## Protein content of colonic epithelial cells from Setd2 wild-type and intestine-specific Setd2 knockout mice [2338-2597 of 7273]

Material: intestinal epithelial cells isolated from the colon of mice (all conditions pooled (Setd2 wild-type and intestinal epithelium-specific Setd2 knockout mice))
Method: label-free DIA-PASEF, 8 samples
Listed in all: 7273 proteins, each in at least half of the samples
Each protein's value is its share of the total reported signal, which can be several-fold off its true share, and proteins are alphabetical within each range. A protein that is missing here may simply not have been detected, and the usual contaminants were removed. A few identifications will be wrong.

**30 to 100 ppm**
gene,name
Abcc1,Multidrug resistance-associated protein 1
Abce1,ATP-binding cassette sub-family E member 1
Abhd16a,Phosphatidylserine lipase ABHD16A
Acadsb,"Short/branched chain specific acyl-CoA dehydrogenase, mitochondrial"
Acbd5,Acyl-CoA-binding domain-containing protein 5
Acot9,"Acyl-coenzyme A thioesterase 9, mitochondrial"
Acox3,Peroxisomal acyl-coenzyme A oxidase 3
Acy1,Aminoacylase-1
Adgrg7,Adhesion G-protein coupled receptor G7
Adrm1,Proteasomal ubiquitin receptor ADRM1
Aldh16a1,Aldehyde dehydrogenase family 16 member A1
Alkbh5,RNA demethylase ALKBH5
Amdhd2,N-acetylglucosamine-6-phosphate deacetylase
Ap1g2,AP-1 complex subunit gamma-like 2
Apobec3,DNA dC->dU-editing enzyme APOBEC-3
Apol10a,Apolipoprotein L 10A
Arhgef7,Rho guanine nucleotide exchange factor 7
Arpc5l,Actin-related protein 2/3 complex subunit 5-like protein
Asl,Argininosuccinate lyase
Asns,Asparagine synthetase [glutamine-hydrolyzing]
Ass1,Argininosuccinate synthase
Baz1b,Tyrosine-protein kinase BAZ1B
Blmh,Bleomycin hydrolase
Bri3bp,BRI3-binding protein
Btaf1,B-TFIID TATA-box binding protein associated factor 1
Bud31,Protein BUD31 homolog
Ca12,Carbonic anhydrase 12
Cacybp,Calcyclin-binding protein
Carhsp1,Calcium-regulated heat stable protein 1
Casd1,N-acetylneuraminate (7)9-O-acetyltransferase
Ccn3,CCN family member 3
Cd14,Monocyte differentiation antigen CD14
Cd47,Leukocyte surface antigen CD47
Cdc123,Translation initiation factor eIF2 assembly protein
Ceacam20,Cell adhesion molecule CEACAM20
Ces2g,Carboxylic ester hydrolase
Chmp5,Charged multivesicular body protein 5
Cmc2,COX assembly mitochondrial protein 2 homolog
Cnot1,CCR4-NOT transcription complex subunit 1
Cnpy4,Protein canopy homolog 4
Cog5,Conserved oligomeric Golgi complex subunit 5
Copg2,Coatomer subunit gamma-2
Coq4,"Ubiquinone biosynthesis protein COQ4 homolog, mitochondrial"
Cox11,"Cytochrome c oxidase assembly protein COX11, mitochondrial"
Crat,Carnitine O-acetyltransferase
Csrp1,Cysteine and glycine-rich protein 1
Cstf1,Cleavage stimulation factor subunit 1
Ctbp2,C-terminal-binding protein 2
Ctps1,CTP synthase 1
Cwc15,Spliceosome-associated protein CWC15 homolog
Dcakd,Dephospho-CoA kinase domain-containing protein
Ddrgk1,DDRGK domain-containing protein 1
Ddx19a,ATP-dependent RNA helicase DDX19A
Ddx50,ATP-dependent RNA helicase DDX50
Des,Desmin
Dhfr,Dihydrofolate reductase
Dnajb6,DnaJ homolog subfamily B member 6
Dnajc1,DnaJ homolog subfamily C member 1
Dnajc19,Mitochondrial import inner membrane translocase subunit TIM14
Dock1,Dedicator of cytokinesis protein 1
Dpp7,Dipeptidyl peptidase 2
Dtymk,Thymidylate kinase
Dynlt1,Dynein light chain Tctex-type 1
Ei24,Etoposide-induced protein 2.4
Emc7,Endoplasmic reticulum membrane protein complex subunit 7
Engase,Cytosolic endo-beta-N-acetylglucosaminidase
Epb41l1,Band 4.1-like protein 1
Erg28,Ergosterol biosynthetic protein 28 homolog
Exoc1,Exocyst complex component 1
Exosc6,Exosome complex component MTR3
Exosc8,Exosome complex component RRP43
Fa2h,Fatty acid 2-hydroxylase
Fam210a,Protein FAM210A
Fam83e,Protein FAM83E
Fam98b,Protein FAM98B
Farsb,Phenylalanine--tRNA ligase beta subunit
Fn1,Fibronectin
G3bp2,Ras GTPase-activating protein-binding protein 2
Galm,Galactose mutarotase
Galnt2,Polypeptide N-acetylgalactosaminyltransferase 2
Galnt6,Polypeptide N-acetylgalactosaminyltransferase 6
Gatad2a,Transcriptional repressor p66 alpha
Gatd1,Glutamine amidotransferase-like class 1 domain-containing protein 1
Gbf1,Golgi-specific brefeldin A-resistance guanine nucleotide exchange factor 1
Gdi1,Rab GDP dissociation inhibitor alpha
Gfm2,"Ribosome-releasing factor 2, mitochondrial"
Glb1,Beta-galactosidase
Gm1123,CAR-like soluble protein
Gopc,Golgi-associated PDZ and coiled-coil motif-containing protein
Gosr1,Golgi SNAP receptor complex member 1
Grtp1,Growth hormone-regulated TBC protein 1
Gstt2,Glutathione S-transferase theta-2
Gtpbp4,GTP-binding protein 4
Hagh,"Hydroxyacylglutathione hydrolase, mitochondrial"
Hdhd5,Haloacid dehalogenase-like hydrolase domain-containing 5
Heatr5a,HEAT repeat-containing protein 5A
Higd1a,"HIG1 domain family member 1A, mitochondrial"
Hpgd,15-hydroxyprostaglandin dehydrogenase [NAD(+)]
Hspb1,Heat shock protein beta-1
Hsph1,Heat shock protein 105 kDa
Ifi47,GTP-binding protein
Ifit1,Antiviral innate immune response effector IFIT1
Ighm,Immunoglobulin heavy constant mu
Igkv5-39,Immunoglobulin kappa variable 5-39
Ik,Protein Red
Ildr1,Immunoglobulin-like domain-containing receptor 1
Ilk,Scaffold protein ILK
Ipo7,Importin-7
Isoc1,Isochorismatase domain-containing protein 1
Itga1,Integrin alpha-1
Itpa,Inosine triphosphate pyrophosphatase
Iyd,Iodotyrosine deiodinase 1
Jagn1,Protein jagunal homolog 1
Kctd12,BTB/POZ domain-containing protein KCTD12
Ktn1,Kinectin
L1cam,Neural cell adhesion molecule L1
Ldlr,Low-density lipoprotein receptor
Lims1,LIM and senescent cell antigen-like-containing domain protein 1
Lrba,Lipopolysaccharide-responsive and beige-like anchor protein
Lrrc66,Leucine-rich repeat-containing protein 66
Luc7l3,Luc7-like protein 3
Lypd8l,EP1
Map2k2,Dual specificity mitogen-activated protein kinase kinase 2
Mapk9,Mitogen-activated protein kinase 9
Mcee,"Methylmalonyl-CoA epimerase, mitochondrial"
Mcm6,DNA replication licensing factor MCM6
Mcm7,DNA replication licensing factor MCM7
Mfn2,Mitofusin-2
Mindy1,Ubiquitin carboxyl-terminal hydrolase MINDY-1
Mocs3,Adenylyltransferase and sulfurtransferase MOCS3
Mpi,Mannose-6-phosphate isomerase
Mrpl14,Large ribosomal subunit protein uL14m
Mrpl16,Large ribosomal subunit protein uL16m
Mrpl20,Large ribosomal subunit protein bL20m
Mrpl30,Large ribosomal subunit protein uL30m
Mrpl4,Large ribosomal subunit protein uL4m
Mrpl55,Large ribosomal subunit protein mL55
Mtm1,Myotubularin
Mtrex,Exosome RNA helicase MTR4
Mycbp,c-Myc-binding protein
Myef2,Myelin expression factor 2
Myo5c,Unconventional myosin-Va
Naaladl1,Aminopeptidase NAALADL1
Nabp2,SOSS complex subunit B1
Nat10,RNA cytidine acetyltransferase
Necap2,Adaptin ear-binding coat-associated protein 2
Nhlrc3,NHL repeat-containing protein 3
Nlrp6,"NACHT, LRR and PYD domains-containing protein 6"
Nup153,Nuclear pore complex protein Nup153
Nup58,Nucleoporin p58/p45
Nutf2,Nuclear transport factor 2
Oasl1,2'-5'-oligoadenylate synthase-like protein 1
Ogdhl,"2-oxoglutarate dehydrogenase-like, mitochondrial"
Ogt,UDP-N-acetylglucosamine--peptide N-acetylglucosaminyltransferase 110 kDa subunit
Ormdl2,ORM1-like protein 2
Oxsr1,Serine/threonine-protein kinase OSR1
Pabpc4,Polyadenylate-binding protein
Pak1,Serine/threonine-protein kinase PAK 1
Pals2,Protein PALS2
Parp9,Protein mono-ADP-ribosyltransferase PARP9
Pcyox1l,Prenylcysteine oxidase 1-like
Pdk1,"[Pyruvate dehydrogenase (acetyl-transferring)] kinase isozyme 1, mitochondrial"
Pds5a,Sister chromatid cohesion protein PDS5 homolog A
Pdxk,Pyridoxal kinase
Pelp1,"Proline-, glutamic acid- and leucine-rich protein 1"
Pex14,Peroxisomal membrane protein PEX14
Pfdn1,Prefoldin subunit 1
Phyh,"Phytanoyl-CoA dioxygenase, peroxisomal"
Pigk,GPI-anchor transamidase
Plbd2,Putative phospholipase B-like 2
Pld1,Phospholipase D1
Plekha5,"Pleckstrin homology domain containing, family A member 5"
Plekha7,Pleckstrin homology domain-containing family A member 7
Pnpo,Pyridoxine-5'-phosphate oxidase
Pofut1,GDP-fucose protein O-fucosyltransferase 1
Pola1,DNA polymerase alpha catalytic subunit
Polr2a,DNA-directed RNA polymerase II subunit RPB1
Polr2b,DNA-directed RNA polymerase II subunit RPB2
Polr2h,"DNA-directed RNA polymerases I, II, and III subunit RPABC3"
Ppih,Peptidyl-prolyl cis-trans isomerase H
Ppip5k2,Inositol hexakisphosphate and diphosphoinositol-pentakisphosphate kinase 2
Ppp1r12a,Protein phosphatase 1 regulatory subunit 12A
Ppp2cb,Serine/threonine-protein phosphatase 2A catalytic subunit beta isoform
Ppp6r3,Serine/threonine-protein phosphatase 6 regulatory subunit 3
Prkca,Protein kinase C alpha type
Prodh,"Proline dehydrogenase 1, mitochondrial"
Prpf4,U4/U6 small nuclear ribonucleoprotein Prp4
Ptgfrn,Prostaglandin F2 receptor negative regulator
Ptp4a2,Protein tyrosine phosphatase type IVA 2
Ptpn1,Tyrosine-protein phosphatase non-receptor type 1
Qrsl1,"Glutamyl-tRNA(Gln) amidotransferase subunit A, mitochondrial"
Rab11a,Ras-related protein Rab-11A
Rab22a,Ras-related protein Rab-22A
Rab4b,Ras-related protein Rab-4B
Rbm10,RNA-binding protein 10
Rcn2,Reticulocalbin-2
Rela,Transcription factor p65
Rfc2,Replication factor C subunit 2
Rrp9,U3 small nucleolar RNA-interacting protein 2
Sae1,SUMO-activating enzyme subunit 1
Scaf4,SR-related and CTD-associated factor 4
Sec24d,"SEC24 homolog D, COPII coat complex component"
Sel1l3,Protein sel-1 homolog 3
Septin5,Septin-5
Serinc3,Serine incorporator 3
Sgsm3,Small G protein signaling modulator 3
Sh3gl1,Endophilin-A2
Sin3a,Paired amphipathic helix protein Sin3a
Slc10a2,Ileal sodium/bile acid cotransporter
Slc13a2,Solute carrier family 13 member 2
Slc31a1,High affinity copper uptake protein 1
Slc33a1,Acetyl-coenzyme A transporter 1
Slc37a4,"Solute carrier family 37 (glucose-6-phosphate transporter), member 4"
Slc38a10,Solute carrier family 38 member 10
Sltm,SAFB-like transcription modulator
Smad2,Mothers against decapentaplegic homolog 2
Smarcc1,SWI/SNF complex subunit SMARCC1
Smarcd1,SWI/SNF-related matrix-associated actin-dependent regulator of chromatin subfamily D member 1
Smim12,Small integral membrane protein 12
Sp3,Transcription factor Sp3
Spint1,Kunitz-type protease inhibitor 1
Strap,Serine-threonine kinase receptor-associated protein
Stxbp2,Syntaxin-binding protein 2
Sun1,SUN domain-containing protein 1
Supt16h,FACT complex subunit SPT16
Syne2,Nesprin-2
Tamm41,"Phosphatidate cytidylyltransferase, mitochondrial"
Tap2,Antigen peptide transporter 2
Tbl2,Transducin beta-like protein 2
Tbl3,Transducin beta-like protein 3
Tes,Testin
Thoc6,THO complex subunit 6 homolog
Thop1,Thimet oligopeptidase
Tmem106b,Transmembrane protein 106B
Tmem135,Transmembrane protein 135
Tmem168,Transmembrane protein 168
Tmigd1,Transmembrane and immunoglobulin domain-containing protein 1
Tmub1,Transmembrane and ubiquitin-like domain-containing protein 1
Trim16,Tripartite motif-containing protein 16
Trmt61a,tRNA (adenine(58)-N(1))-methyltransferase catalytic subunit TRMT61A
Tspan15,Tetraspanin-15
Tvp23b,Golgi apparatus membrane protein TVP23 homolog B
Uap1l1,UDP-N-acetylhexosamine pyrophosphorylase-like protein 1
Uba2,SUMO-activating enzyme subunit 2
Ube2g2,Ubiquitin-conjugating enzyme E2 G2
Ube2z,Ubiquitin-conjugating enzyme E2 Z
Uchl3,Ubiquitin carboxyl-terminal hydrolase isozyme L3
Ufd1,Ubiquitin recognition factor in ER-associated degradation protein 1
Ugt2b17,UDP-glucuronosyltransferase 2B17
Usp7,Ubiquitin carboxyl-terminal hydrolase 7
Vamp8,Vesicle-associated membrane protein 8
Vps13c,Intermembrane lipid transfer protein VPS13C
Vps25,Vacuolar protein-sorting-associated protein 25
Vps36,Vacuolar protein-sorting-associated protein 36
Wdr12,Ribosome biogenesis protein WDR12
Xylt1,Xylosyltransferase 1
Yipf3,Protein YIPF3
Yipf5,Protein YIPF5
Yipf6,Protein YIPF6
Ykt6,Synaptobrevin homolog YKT6